== Secreted proteins in the induction medium of equine endometrial myofibroblasts (1 to 203 of 611) ==

Equine endometrial fibroblasts were grown in SILAC medium with heavy-isotope lysine, so that proteins they make can be told apart from those of a partner cell type. In medium with little dialyzed serum, they were then turned into myofibroblasts by a 24-hour cocktail of TGF-β1, TNF-α, IL-6 and IL-1β, the inflammatory and profibrotic signals that drive endometrosis in mares. The spent induction medium was collected before any co-culture.

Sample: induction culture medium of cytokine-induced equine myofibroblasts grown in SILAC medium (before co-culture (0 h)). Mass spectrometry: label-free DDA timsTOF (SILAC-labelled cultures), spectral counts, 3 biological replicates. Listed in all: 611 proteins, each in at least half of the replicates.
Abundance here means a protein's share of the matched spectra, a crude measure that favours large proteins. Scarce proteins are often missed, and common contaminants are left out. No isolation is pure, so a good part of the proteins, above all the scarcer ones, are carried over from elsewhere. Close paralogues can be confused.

FN1 (Fibronectin): 9%; COL1A1 (Collagen type I alpha 1 chain): 3.1%; COL1A2 (Collagen type I alpha 2 chain): 2.9%; HSPG2 (Heparan sulfate proteoglycan 2): 2.8%; VCAN (Versican core protein): 2.7%; ACTG1 (Actin gamma 1): 2.2%; COL3A1 (Collagen type III alpha 1 chain): 1.8%; TNC (Tenascin C): 1.7%; FLNA (Filamin A): 1.5%; FBN1 (Fibrillin 1): 1.4%; ECM1 (Extracellular matrix protein 1): 1.2%; COL6A1 (Collagen type VI alpha 1 chain): 1.2%; COL7A1 (Collagen type VII alpha 1 chain): 1.2%; FBLN1 (Fibulin-1): 1.2%; COL12A1 (Collagen type XII alpha 1 chain): 1.1%; MYH9 (Myosin-9): 1.1%; MMP2 (72 kDa type IV collagenase): 1%; COL6A3 (Collagen type VI alpha 3 chain): 0.95%; SERPINE1 (Plasminogen activator inhibitor 1): 0.94%; PXDN (Peroxidasin): 0.91%; LMNA (Lamin A/C): 0.88%; VCL (Vinculin): 0.87%; THBS2 (Thrombospondin 2): 0.86%; COL5A1 (Collagen type V alpha 1 chain): 0.82%; TGFBI (Transforming growth factor-beta-induced protein ig-h3): 0.81%; COL6A2 (Collagen type VI alpha 2 chain): 0.81%; COL5A2 (Collagen type V alpha 2 chain): 0.81%; MXRA5 (Matrix remodeling associated 5): 0.8%.
ACTN4 (Actinin alpha 4): 0.79%; FBLN2 (Fibulin 2): 0.76%; ENO1 (phosphopyruvate hydratase): 0.72%; MMP1 (Interstitial collagenase): 0.71%; TIMP1 (Metalloproteinase inhibitor 1): 0.7%; LAMC1 (Laminin subunit gamma 1): 0.68%; BGN (Biglycan): 0.62%; GSN (Gelsolin): 0.59%; HSPA8 (Heat shock cognate 71 kDa protein): 0.58%; PDIA3 (Protein disulfide-isomerase): 0.56%; THBS1 (Thrombospondin 1): 0.54%; HSPA5 (78 kDa glucose-regulated protein): 0.49%; LOC111771777 (Serpin domain-containing protein): 0.48%; KCTD12 (Potassium channel tetramerization domain containing 12): 0.48%; DCN (Decorin): 0.47%; LUM (Lumican): 0.47%; PLEC (Plectin): 0.47%; SERPINH1 (Serpin H1): 0.47%; ALDOA (Fructose-bisphosphate aldolase): 0.43%; LTBP2 (Latent transforming growth factor beta binding protein 2): 0.41%; HTRA1 (HtrA serine peptidase 1): 0.41%; HSP90AA1 (Heat shock protein HSP 90-alpha): 0.39%; SPARC (SPARC): 0.39%; ACTB (Actin beta): 0.38%; TPI1 (Triosephosphate isomerase): 0.37%; QSOX1 (Sulfhydryl oxidase): 0.36%; CTSD (Cathepsin D): 0.36%; COL4A2 (Collagen type IV alpha 2 chain): 0.34%.
VIM (Vimentin): 0.34%; FLNC (Filamin C): 0.34%; LDHA (L-lactate dehydrogenase): 0.34%; FLNB (Filamin B): 0.34%; LAMA2 (Laminin subunit alpha 2): 0.34%; WARS1 (Tryptophan--tRNA ligase, cytoplasmic): 0.33%; WDR1 (WD repeat domain 1): 0.33%; PCOLCE (Procollagen C-endopeptidase enhancer): 0.31%; TIMP2 (Metalloproteinase inhibitor 2): 0.31%; LRP1 (LDL receptor related protein 1): 0.3%; PGAM1 (Phosphoglycerate mutase): 0.29%; TKT (transketolase): 0.29%; CLU (Clusterin): 0.28%; LTBP1 (Latent transforming growth factor beta binding protein 1): 0.28%; MSN (Moesin): 0.28%; CTSV (Cathepsin V): 0.27%; PFN1 (Profilin): 0.27%; COL4A1 (Collagen type IV alpha 1 chain): 0.27%; LAMB1 (Laminin subunit beta 1): 0.27%; EMILIN1 (Elastin microfibril interfacer 1): 0.27%; DPYSL3 (Dihydropyrimidinase like 3): 0.26%; P4HB (Protein disulfide-isomerase): 0.26%; LOXL1 (protein-lysine 6-oxidase): 0.26%; VCP (Transitional endoplasmic reticulum ATPase): 0.26%; CSPG4 (Chondroitin sulfate proteoglycan 4): 0.26%; IGFBP2 (Insulin-like growth factor-binding protein 2): 0.25%; COL15A1 (Collagen type XV alpha 1 chain): 0.25%; CSRP1 (Cysteine and glycine-rich protein 1): 0.25%.
GAPDH (Glyceraldehyde-3-phosphate dehydrogenase): 0.24%; PPIA (Peptidyl-prolyl cis-trans isomerase): 0.24%; PEBP1 (Phosphatidylethanolamine-binding protein 1): 0.24%; HSP90B1 (Heat shock protein 90 beta family member 1): 0.24%; COL18A1 (Collagen type XVIII alpha 1 chain): 0.23%; SERPINB6 (Serpin B6): 0.22%; RNASE4 (Ribonuclease 4): 0.22%; PTK7 (Protein tyrosine kinase 7 (inactive)): 0.22%; GDI1 (Rab GDP dissociation inhibitor): 0.21%; EEF2 (Elongation factor 2): 0.21%; PLAU (Urokinase-type plasminogen activator): 0.21%; SERPINF1 (Serpin family F member 1): 0.21%; CAPG (Capping actin protein, gelsolin like): 0.21%; HSP90AB1 (Heat shock protein HSP 90-beta): 0.21%; TLN1 (Talin 1): 0.21%; TPM4 (Tropomyosin 4): 0.2%; PLOD1 (Procollagen-lysine,2-oxoglutarate 5-dioxygenase 1): 0.2%; A0A9L0SBR8 (Tubulin alpha chain): 0.2%; EEF1A1 (Elongation factor 1-alpha 1): 0.2%; PAPPA (Pappalysin 1): 0.2%; ARHGDIA (Rho GDP-dissociation inhibitor 1): 0.2%; NPM1 (Nucleophosmin): 0.2%; GRN (Granulin): 0.2%; LAMA5 (Laminin subunit alpha 5): 0.2%; OLFML3 (Olfactomedin like 3): 0.19%; MRC2 (Mannose receptor C type 2): 0.19%; APP (Amyloid-beta A4 protein): 0.19%; PLOD3 (procollagen-lysine 5-dioxygenase): 0.19%.
DKK3 (Dickkopf WNT signaling pathway inhibitor 3): 0.18%; YWHAZ (Tyrosine 3-monooxygenase/tryptophan 5-monooxygenase activation protein zeta): 0.18%; TINAGL1 (Tubulointerstitial nephritis antigen like 1): 0.17%; ACTG2 (Actin gamma 2, smooth muscle): 0.17%; ANXA2 (Annexin): 0.17%; CRLF1 (Cytokine receptor like factor 1): 0.17%; HSPA1A (Heat shock 70kDa protein 1A): 0.17%; GPI (Glucose-6-phosphate isomerase): 0.17%; H2BC8 (Histone H2B): 0.16%; CTSB (Cathepsin B): 0.16%; SPON2 (Spondin 2): 0.16%; IGFBP7 (Insulin like growth factor binding protein 7): 0.16%; ANXA1 (Annexin A1): 0.16%; INHBA (Inhibin beta A chain): 0.16%; NID1 (Nidogen 1): 0.16%; NID2 (Nidogen 2): 0.16%; C1QTNF3 (C1q and TNF related 3): 0.15%; MMP14 (Matrix metalloproteinase-14): 0.15%; YWHAG (Tyrosine 3-monooxygenase/tryptophan 5-monooxygenase activation protein gamma): 0.15%; IGFBP5 (Insulin-like growth factor-binding protein 5): 0.15%; NUP210L (Nucleoporin 210 like): 0.15%; CXCL6 (C-X-C motif chemokine 6): 0.15%; ATIC (Bifunctional purine biosynthesis protein ATIC): 0.15%; EEF1G (Elongation factor 1-gamma): 0.15%; MXRA8 (Matrix remodeling-associated protein 8): 0.15%; PPIB (Peptidyl-prolyl cis-trans isomerase B): 0.15%; MAN2B1 (Alpha-mannosidase): 0.14%; ADAMTS7 (ADAM metallopeptidase with thrombospondin type 1 motif 7): 0.14%.
PGD (6-phosphogluconate dehydrogenase, decarboxylating): 0.14%; PKM (Pyruvate kinase): 0.14%; CHRDL1 (Chordin like 1): 0.14%; CFL1 (Cofilin 1): 0.14%; A0A9L0RSJ9 (Histone H4): 0.14%; UBA1 (E1 ubiquitin-activating enzyme): 0.14%; GARS1 (Glycine--tRNA ligase): 0.14%; IGFBP6 (Insulin like growth factor binding protein 6): 0.14%; ACTN1 (Actinin alpha 1): 0.13%; DES (Desmin): 0.13%; TCN2 (Transcobalamin-2): 0.13%; CCL2 (C-C motif chemokine 2): 0.13%; LGALS1 (Galectin): 0.13%; ADAMTS5 (ADAM metallopeptidase with thrombospondin type 1 motif 5): 0.13%; CLTC (Clathrin heavy chain): 0.13%; HNRNPA1 (Heteroous nuclear ribonucleoprotein A1): 0.13%; F6VIG9 (S-adenosyl-L-homocysteine hydrolase NAD binding domain-containing protein): 0.12%; CALU (Calumenin): 0.12%; TUBB (Tubulin beta chain): 0.12%; JUP (Junction plakoglobin): 0.12%; H1-5 (H1.5 linker histone, cluster member): 0.12%; LOC100072592 (Purine nucleoside phosphorylase): 0.12%; TXNRD1 (Thioredoxin reductase 1, cytoplasmic): 0.12%; TPM2 (Tropomyosin 2): 0.12%; AEBP1 (AE binding protein 1): 0.12%; LOXL2 (Lysyl oxidase homolog): 0.12%; GANAB (Glucosidase II alpha subunit): 0.12%; CFD (Complement factor D): 0.12%.
RPL4 (Large ribosomal subunit protein uL4): 0.11%; EFEMP2 (EGF containing fibulin extracellular matrix protein 2): 0.11%; TAGLN (Transgelin): 0.11%; LOX (Lysyl oxidase homolog): 0.11%; PSAT1 (phosphoserine transaminase): 0.11%; GDI2 (Rab GDP dissociation inhibitor): 0.11%; CALD1 (Caldesmon 1): 0.11%; ARCN1 (Coatomer subunit delta): 0.11%; ACTR3 (Actin related protein 3): 0.11%; SOD3 (Superoxide dismutase): 0.1%; NPEPPS (Aminopeptidase): 0.1%; INHCA (Serotransferrin): 0.1%; GPC1 (Glypican-1): 0.1%; LOC100059533 (Glutathione S-transferase): 0.1%; PGM2 (Phosphoglucomutase 2): 0.1%; FSTL1 (Follistatin-related protein 1): 0.1%; MMP9 (Matrix metalloproteinase-9): 0.1%; LOC111775633 (Cathepsin H): 0.1%; PLS3 (Plastin-3): 0.099%; LDHB (L-lactate dehydrogenase): 0.097%; TFPI2 (Tissue factor pathway inhibitor): 0.096%; MDH1 (Malate dehydrogenase): 0.096%; ABI3BP (ABI family member 3 binding protein): 0.095%; PLOD2 (procollagen-lysine 5-dioxygenase): 0.095%; HSPB1 (Heat shock protein beta-1): 0.094%; HSPA4 (Heat shock 70 kDa protein 4): 0.093%; PGK1 (Phosphoglycerate kinase 1): 0.093%; LTBP3 (Latent transforming growth factor beta binding protein 3): 0.092%.
CAP1 (Adenylyl cyclase-associated protein): 0.092%; PDXK (Pyridoxal kinase): 0.091%; BMP1 (Metalloendopeptidase): 0.089%; CAPZB (F-actin-capping protein subunit beta): 0.089%; CCT2 (T-complex protein 1 subunit beta): 0.088%; NASP (Aldo-keto reductase family 1 member A1): 0.085%; PRDX1 (Peroxiredoxin-1): 0.085%.

Extracellular matrix makes up most of the top. Fibronectin leads, followed by collagens of types I, III, V, VI, VII and XII, perlecan (HSPG2), versican, tenascin C and fibrillin 1. Known TGF-β targets such as plasminogen activator inhibitor 1 (SERPINE1) and TGFBI also rank high, alongside the collagenases MMP1 and MMP2 and their inhibitor TIMP1.